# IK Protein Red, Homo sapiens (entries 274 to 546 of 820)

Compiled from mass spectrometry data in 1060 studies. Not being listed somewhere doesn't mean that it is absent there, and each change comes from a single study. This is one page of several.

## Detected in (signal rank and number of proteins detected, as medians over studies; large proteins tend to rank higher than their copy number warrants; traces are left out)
  iPSC-derived cardiac cells  rank 1800 of 6800 (1 study)
  H460 cells  rank 1500 of 4800 (2 studies, 1100 to 1900)
  ALL-SIL cells  rank 1200 of 3300 (1 study)
  MDA-MB-468 cells  rank 1700 of 6200 (4 studies, 1100 to 2400)
  HPAC cells  rank 1700 of 6100 (1 study)
  A-498 cells  rank 1600 of 5300 (2 studies, 1500 to 1700)
  iPSC-derived retinal pigment epithelium  rank 1900 of 7600 (1 study)
  LOUCY cells  rank 1300 of 3600 (1 study)
  HSB-2 cells  rank 1300 of 3300 (1 study)
  neural stem cells  rank 2000 of 8400 (2 studies, 1500 to 2500)
  frontal lobe  rank 1200 of 3000 (1 study)
  induced regulatory T cells  rank 1300 of 3500 (1 study)
  HK-2 cells  rank 1500 of 4600 (2 studies, 1200 to 1800)
  AML cells  rank 1700 of 6000 (3 studies, 1500 to 2000)
  iPSC-derived neurons  rank 1800 of 6800 (6 studies, 790 to 3300)
  iPSC-derived cardiomyocyte differentiation culture  rank 1500 of 4400 (1 study)
  NCI-H1975 cells  rank 1600 of 5500 (2 studies, 1200 to 2000)
  Panc 10.05 cells  rank 1600 of 5500 (1 study)
  Kasumi-1 cells  rank 1500 of 4500 (3 studies, 1300 to 2200)
  HSMM-C3 cells  rank 1400 of 4100 (1 study)
  KG-1a cells  rank 1700 of 6000 (1 study)
  CD3+ T cells  rank 1200 of 3100 (1 study)
  dentate gyrus  rank 1600 of 4900 (1 study)
  neuroblastoma cells  rank 1400 of 3800 (1 study)
  low-grade serous ovarian carcinoma cell lines  rank 1600 of 5500 (1 study)
  leukemic stem/progenitor cells  rank 2000 of 7800 (1 study)
  activated CD4+ T cells  rank 1300 of 3400 (1 study)
  endothelial cells  rank 1500 of 4300 (1 study)
  WaGa cells (Homo sapiens with Merkel cell polyomavirus)  rank 1500 of 4200 (1 study)
  SK-N-SH cells (Homo sapiens with Severe acute respiratory syndrome coronavirus 2)  rank 1500 of 4600 (1 study)
  MEG-01 cells  rank 1900 of 7300 (2 studies, 1400 to 2500)
  C3A cells  rank 1300 of 3400 (1 study)
  HUVEC  rank 1800 of 6500 (5 studies, 1300 to 2200)
  NLF cells  rank 1400 of 3600 (1 study)
  ACH-3P cells  rank 1200 of 2600 (1 study)
  GAMG cells  rank 1900 of 7000 (2 studies, 1800 to 2000)
  OECM-1 cells  rank 1900 of 6700 (1 study)
  iPSC-derived myoblasts  rank 1700 of 5700 (1 study)
  HGEK-16 gingival keratinocytes (Homo sapiens with Aggregatibacter aphrophilus with Aggregatibacter actinomycetemcomitans)  rank 1300 of 3300 (1 study)
  urothelial tumoroids  rank 1400 of 3800 (1 study)
  CD34+ bone marrow cells  rank 1500 of 4100 (1 study)
  iPS cells  rank 1300 of 3400 (5 studies, 860 to 1600)
  testis  rank 1700 of 5700 (1 study)
  HPNE cells  rank 1600 of 4900 (1 study)
  AC16 cells  rank 1900 of 6500 (2 studies, 1400 to 2300)
  SNU-387 cells  rank 1800 of 6300 (2 studies, 1400 to 2300)
  PSN1 cells  rank 2200 of 8900 (1 study)
  iPSC-derived cardiomyocytes  rank 1800 of 6200 (5 studies, 1000 to 2900)
  THP-1 cells  rank 1600 of 4800 (16 studies, middle half 1200 to 1800)
  KG-1 cells  rank 1800 of 6000 (1 study)
  MDA-MB-231 cells  rank 1600 of 4800 (32 studies, middle half 1200 to 2100)
  AsPC-1 cells  rank 1700 of 5300 (2 studies, 1100 to 2300)
  aortic endothelial cells  rank 2200 of 8600 (1 study)
  glioma stem cells  rank 2000 of 7000 (3 studies, 1600 to 2500)
  MRC-5 cells  rank 1800 of 5900 (1 study)
  kidney organoids  rank 1500 of 3800 (2 studies, 1400 to 1500)
  iPSC-derived endothelial cells  rank 1900 of 6700 (1 study)
  LNCaP cells  rank 1900 of 6300 (5 studies, 1600 to 2700)
  EGI-1 cells  rank 1800 of 5800 (1 study)
  iPSC-derived microglia  rank 1900 of 6700 (2 studies, 1500 to 2400)
  A431 cells  rank 2100 of 7900 (3 studies, 910 to 2500)
  bone marrow plasma cells  rank 1700 of 4900 (2 studies, 900 to 2400)
  nasal epithelium ALI culture  rank 1600 of 4300 (1 study)
  pheochromocytoma cells  rank 1400 of 3600 (1 study)
  ERα-CALUX cells  rank 1600 of 4700 (1 study)
  SK-N-BE(2)-C cells  rank 1600 of 4700 (1 study)
  HepAD38 cells  rank 1600 of 4400 (1 study)
  MCF10A cells  rank 1900 of 6300 (7 studies, 1500 to 2200)
  MKL-1 cells (Homo sapiens with Merkel cell polyomavirus)  rank 1500 of 3900 (1 study)
  imBMEP-A cells  rank 1400 of 3500 (1 study)
  SK-MEL-2 cells  rank 2000 of 6600 (1 study)
  SKM-1 cells  rank 1900 of 6000 (1 study)
  Burkitt lymphoma tumor  rank 1700 of 4900 (1 study)
  articular chondrocytes  rank 2100 of 7200 (1 study)
  Ramos cells  rank 1800 of 5500 (4 studies, 1500 to 2600)
  451Lu cells  rank 1500 of 4000 (1 study)
  ChiPS4 cells  rank 1500 of 3900 (1 study)
  SW1990 cells  rank 2100 of 7000 (1 study)
  retinal pigment epithelium  rank 2100 of 7100 (1 study)
  MM.1S cells  rank 1800 of 5600 (8 studies, middle half 1400 to 2100)
  chronic lymphocytic leukemia cells  rank 1500 of 3800 (3 studies, 1400 to 1600)
  HGEK-16 gingival keratinocytes (Homo sapiens with Aggregatibacter actinomycetemcomitans)  rank 1400 of 3300 (1 study)
  monocytes  rank 1500 of 3400 (2 studies, 1100 to 1800)
  cerebral organoids  rank 1900 of 5700 (8 studies, middle half 1500 to 2000)
  AGS cells  rank 1800 of 5300 (3 studies, 1700 to 2000)
  SeAx cells  rank 1500 of 3500 (1 study)
  A673 cells  rank 1900 of 5900 (2 studies, 1600 to 2300)
  D283 Med cells  rank 2400 of 9600 (1 study)
  liver sinusoidal endothelial cells  rank 2100 of 6800 (1 study)
  MNT-1 cells  rank 1900 of 5800 (2 studies, 1700 to 2200)
  SK-MEL-147 cells  rank 2200 of 8000 (1 study)
  iPSC-derived astrocytes  rank 2100 of 6800 (4 studies, 1800 to 2300)
  ECRF24 cells  rank 1400 of 3300 (1 study)
  NCI-H838 cells  rank 1400 of 3100 (1 study)
  peripheral blood leukocytes  rank 1600 of 4100 (1 study)
  BxPC-3 cells  rank 1500 of 3300 (3 studies)
  HEK293T cells (Homo sapiens with Severe acute respiratory syndrome coronavirus 2)  rank 1800 of 5200 (1 study)
  VM-Cub-1 cells  rank 1200 of 2400 (1 study)
  brain endothelial cells  rank 2400 of 8500 (1 study)
  pleura  rank 1900 of 5500 (1 study)
  skin-derived mast cells  rank 1600 of 4100 (1 study)
  HFF-1 cells  rank 2200 of 7200 (2 studies)
  C1R cells  rank 1200 of 2200 (1 study)
  ARPE-19 cells  rank 2100 of 6600 (2 studies, 1300 to 2900)
  spleen  rank 1500 of 3200 (1 study)
  glioblastoma stem cells  rank 1400 of 2900 (2 studies, 1100 to 1700)
  THP-1 macrophages  rank 1900 of 5500 (6 studies, 1600 to 2800)
  Huh1 cells  rank 2000 of 5900 (2 studies, 1500 to 2400)
  cortical organoids  rank 1800 of 4900 (4 studies, 940 to 2000)
  hTERT RPE-1 cells  rank 2200 of 7100 (3 studies, 1200 to 2300)
  DU145 cells  rank 2000 of 6200 (2 studies, 1700 to 2400)
  HK-2 cells (Homo sapiens with Severe acute respiratory syndrome coronavirus 2)  rank 1700 of 4300 (1 study)
  tumor pericytes  rank 1900 of 5600 (1 study)
  H1975 cells  rank 1400 of 3000 (1 study)
  iPSC-derived podocytes  rank 1500 of 3400 (1 study)
  OV81.2 cells  rank 2200 of 7200 (1 study)
  skin fibroblasts  rank 1800 of 4400 (5 studies, 1600 to 3000)
  astrocytes  rank 1700 of 4000 (3 studies, 1200 to 2200)
  WM239A cells  rank 2200 of 7200 (1 study)
  MO3.13 cells  rank 1100 of 1800 (4 studies, 830 to 1500)
  T24 cells  rank 1400 of 3000 (3 studies, 470 to 1600)
  RT-112 cells  rank 1300 of 2600 (2 studies, 940 to 1700)
  A549 cells (Homo sapiens with Influenza A virus)  rank 2200 of 7100 (4 studies, 1000 to 2800)
  nasal epithelium ALI culture (Homo sapiens with Severe acute respiratory syndrome coronavirus 2)  rank 1700 of 4300 (1 study)
  HFFF-TERT fibroblasts  rank 2200 of 6900 (2 studies, 1200 to 3200)
  naive T cells  rank 2000 of 5400 (1 study)
  T cells  rank 1800 of 4400 (5 studies, 1200 to 2200)
  A375R cells  rank 2000 of 5600 (1 study)
  NCI-H660 cells  rank 2600 of 9500 (1 study)
  SK-HEP-1 cells  rank 1600 of 3600 (1 study)
  BPH1 cells  rank 1100 of 1600 (1 study)
  kidney endothelial cells  rank 2500 of 8500 (1 study)
  skeletal muscle  rank 1900 of 4900 (2 studies, 1000 to 2700)
  HCCLM3 cells  rank 2100 of 5800 (1 study)
  H4 cells  rank 1900 of 5100 (1 study)
  SK-N-SH cells  rank 1600 of 3300 (1 study)
  brain microvascular endothelial cells  rank 1900 of 4900 (5 studies, 1600 to 2900)
  kidney tubules  rank 1900 of 5000 (1 study)
  PC-3 cells  rank 2200 of 6600 (8 studies, middle half 2000 to 2400)
  Caki-2 cells  rank 1500 of 3300 (1 study)
  SW48 cells  rank 1600 of 3400 (1 study)
  cancer-associated fibroblasts  rank 2200 of 6700 (2 studies, 1900 to 2500)
  BT40 cells  rank 1900 of 4600 (1 study)
  HMC3 cells  rank 2500 of 8100 (2 studies, 1100 to 3800)
  breast cell lines  rank 1300 of 2300 (1 study)
  RPTEC/TERT1 cells  rank 1700 of 4000 (1 study)
  Caki-1 cells  rank 1600 of 3400 (1 study)
  OCI-AML3 cells  rank 1800 of 4300 (3 studies, 970 to 1900)
  thymus  rank 1500 of 3100 (1 study)
  CuFi-5 cells  rank 1700 of 3700 (1 study)
  PeTa cells  rank 1700 of 3700 (1 study)
  NCI-H1650 cells  rank 1600 of 3300 (1 study)
  coronary artery endothelial cells  rank 1900 of 4700 (3 studies, 960 to 2200)
  HFFF-TERT fibroblasts (Homo sapiens with Vaccinia virus)  rank 2300 of 6900 (2 studies, 1300 to 3300)
  SKOV3-IP1 cells  rank 2200 of 6300 (1 study)
  OMM2.5 cells  rank 1600 of 3400 (1 study)
  neuroepithelial stem cells  rank 1600 of 3200 (1 study)
  CD4+ CAR-T cells  rank 2000 of 5100 (1 study)
  colorectal tumor  rank 2500 of 8000 (2 studies, 1600 to 3400)
  prostate cancer organoids  rank 2300 of 7100 (1 study)
  BJ-5ta cells  rank 2200 of 6400 (1 study)
  liver endothelial cells  rank 2600 of 8400 (1 study)
  nasal mucosa  rank 1800 of 4000 (1 study)
  lung endothelial cells  rank 2600 of 8500 (1 study)
  tonsil  rank 2000 of 5000 (1 study)
  differentiated neurons  rank 1600 of 3200 (1 study)
  Huh7 xenograft tumor (Homo sapiens with Mus musculus)  rank 1900 of 4400 (1 study)
  Capan-2 cells  rank 2000 of 4900 (1 study)
  DLD-1 cells  rank 1700 of 3800 (9 studies, middle half 1600 to 1800)
  143B cells  rank 1900 of 4500 (1 study)
  HPDE cells  rank 1400 of 2500 (1 study)
  HCA2 fibroblasts  rank 1300 of 2000 (1 study)
  HGEK-16 gingival keratinocytes  rank 1600 of 3100 (1 study)
  pancreatic tumor  rank 2600 of 8200 (2 studies, 2500 to 2700)
  PANC-1 and stellate cell co-culture  rank 1300 of 2200 (1 study)
  HPAF-II cells  rank 1800 of 3800 (2 studies, 1600 to 1900)
  cardiac endothelial cells  rank 2600 of 8400 (1 study)
  LM2 cells  rank 2500 of 7400 (1 study)
  renal proximal tubular epithelial cells  rank 2500 of 7500 (1 study)
  RMG-1 cells  rank 1400 of 2500 (1 study)
  umbilical vein endothelial cells  rank 2200 of 5600 (4 studies, 1900 to 2600)
  SCC-25 cells  rank 1600 of 3300 (1 study)
  urothelial cells (Homo sapiens with BK polyomavirus)  rank 2500 of 7500 (1 study)
  urothelial cells  rank 2500 of 7500 (1 study)
  OE33 cells  rank 1900 of 4600 (2 studies, 1700 to 2200)
  Patu-T cells  rank 1500 of 2800 (1 study)
  ReN-derived astrocytes  rank 1400 of 2300 (1 study)
  trophoblast stem cells  rank 2100 of 5200 (2 studies, 1700 to 2600)
  breast tumor  rank 2000 of 4600 (5 studies, 1200 to 2400)
  teratoma  rank 1700 of 3400 (1 study)
  HGEK-16 gingival keratinocytes (Homo sapiens with Aggregatibacter aphrophilus)  rank 1700 of 3300 (1 study)
  ACHN cells  rank 1700 of 3400 (1 study)
  myotubes  rank 2000 of 4800 (1 study)
  LPS141 cells  rank 2400 of 6600 (1 study)
  memory T cells  rank 2200 of 5500 (1 study)
  NT2-D1 cells  rank 2000 of 4800 (1 study)
  melanoma  rank 2500 of 7300 (3 studies, 1900 to 2800)
  lymphoblastoid cells  rank 1800 of 3600 (2 studies, 1600 to 2000)
  cholangiocytes  rank 2600 of 7500 (1 study)
  CD8+ T cells  rank 1600 of 2800 (2 studies, 1300 to 1800)
  A549 cells (Homo sapiens with Severe acute respiratory syndrome coronavirus 2)  rank 1900 of 4100 (4 studies, 1700 to 2400)
  SaOS-2 cells  rank 2200 of 5400 (2 studies, 1100 to 3200)
  ovarian carcinoma  rank 2000 of 4400 (1 study)
  skin organoid epidermis  rank 2500 of 7100 (1 study)
  patient-derived tumoroids  rank 2400 of 6600 (1 study)
  SK-N-SH cells (Homo sapiens with West Nile virus)  rank 1700 of 3200 (1 study)
  renal proximal tubular epithelial cells (Homo sapiens with BK polyomavirus)  rank 2600 of 7500 (1 study)
  SK-N-SH cells (Homo sapiens with Japanese encephalitis virus)  rank 1700 of 3200 (1 study)
  THP-1 cells (Homo sapiens with Mycobacterium marinum)  rank 1700 of 3100 (1 study)
  SK-MEL-239 cells  rank 2100 of 4700 (1 study)
  A431/CCKBR cells  rank 1800 of 3500 (1 study)
  patient-derived glioblastoma cells  rank 1900 of 4100 (1 study)
  choroid plexus organoids  rank 2400 of 6300 (1 study)
  umbilical cord blood  rank 1400 of 2200 (1 study)
  OCI cells  rank 1600 of 2900 (1 study)
  SK-OV-3 cells  rank 2100 of 4800 (3 studies, 1100 to 3200)
  colon cancer cells  rank 2400 of 6100 (1 study)
  Caco-2 cells  rank 2200 of 5200 (5 studies, 1000 to 3000)
  colorectal cancer organoids  rank 2400 of 6300 (2 studies, 960 to 3900)
  enteroids  rank 2400 of 6300 (1 study)
  colorectal adenoma  rank 2200 of 5200 (2 studies, 1500 to 2900)
  SUIT-2 cells  rank 1500 of 2500 (1 study)
  A549-ACE2 cells (Homo sapiens with Severe acute respiratory syndrome-related coronavirus)  rank 2300 of 5700 (1 study)
  blood outgrowth endothelial cells  rank 2800 of 8300 (1 study)
  lung  rank 2600 of 7300 (4 studies, 2300 to 3100)
  WM-266-4 cells  rank 1500 of 2500 (1 study)
  HUVEC-CS cells  rank 2400 of 5900 (1 study)
  oral squamous cell carcinoma  rank 2100 of 4600 (1 study)
  triple-negative breast cancer cells  rank 1500 of 2300 (1 study)
  glioblastoma primary cells  rank 1800 of 3200 (1 study)
  SiHa cells (Homo sapiens with Human papillomavirus type 16)  rank 2000 of 3900 (1 study)
  JHOC-5 cells  rank 2600 of 6900 (2 studies, 2200 to 3000)
  H1792 cells  rank 1700 of 2900 (1 study)
  U251 cells  rank 2300 of 5400 (3 studies, 1300 to 2500)
  LM3 cells  rank 2300 of 5300 (1 study)
  MUTZ-3 cells  rank 2100 of 4200 (1 study)
  pelvis  rank 2400 of 5400 (1 study)
  epidermis  rank 1600 of 2600 (1 study)
  honeycomb cyst airway  rank 1900 of 3500 (1 study)
  cortical neurons  rank 1500 of 2200 (1 study)
  bone marrow leukemic blasts  rank 1500 of 2200 (1 study)
  glioblastoma cells  rank 2700 of 6800 (4 studies, 940 to 5000)
  pancreatic islets  rank 2200 of 4700 (3 studies, 2000 to 2600)
  exocrine pancreas  rank 2500 of 5800 (2 studies, 2200 to 2700)
  small airway  rank 1700 of 2600 (1 study)
  midbrain organoids  rank 2600 of 6300 (1 study)
  kidney tubulointerstitium  rank 2700 of 6800 (1 study)
  CFPAC-1 cells  rank 1600 of 2300 (1 study)
  IGROV1 cells  rank 2400 of 5200 (1 study)
  vertebra  rank 2500 of 5700 (1 study)
  N/TERT keratinocytes  rank 2300 of 4700 (1 study)
  dermal lymphatic endothelial cells  rank 2200 of 4600 (1 study)
  keratinocytes  rank 2100 of 4200 (4 studies, 1500 to 2800)
  endothelial colony forming cells  rank 3000 of 8300 (1 study)
  RPE1 cells  rank 2200 of 4600 (3 studies, 1900 to 2500)
  vertebra bone marrow  rank 2500 of 5400 (1 study)
  NCI-H2030 cells  rank 2500 of 5600 (2 studies)
  epidermal keratinocytes  rank 2000 of 3400 (2 studies, 1900 to 2000)
  prefrontal cortex  rank 3100 of 8500 (1 study)
  92-1 cells  rank 1800 of 2900 (1 study)
  OVSAHO cells  rank 2400 of 5000 (1 study)
  LGG275 astrocytoma cells  rank 2500 of 5300 (1 study)
  LS174T cells  rank 2300 of 4700 (2 studies, 1700 to 3000)
  HFF-1 cells (Homo sapiens with Human betaherpesvirus 5)  rank 2400 of 5100 (1 study)
  MFM223 and MDA-MB-231 cells  rank 2800 of 6900 (1 study)
  lentoid bodies  rank 3200 of 8700 (1 study)
  A549 cells (Homo sapiens with Influenza B virus)  rank 2500 of 5300 (1 study)
  olfactory neuroepithelial cells  rank 1900 of 2900 (1 study)
  THP-1 cells (Homo sapiens with Semliki Forest virus)  rank 2400 of 4900 (1 study)
  IMR-32 cells  rank 1900 of 3200 (1 study)
  NIH:OVCAR-3 cells  rank 2400 of 4900 (1 study)
  ovarian tumor  rank 3000 of 7300 (3 studies, 2700 to 3100)
  neutrophils  rank 2200 of 4100 (2 studies)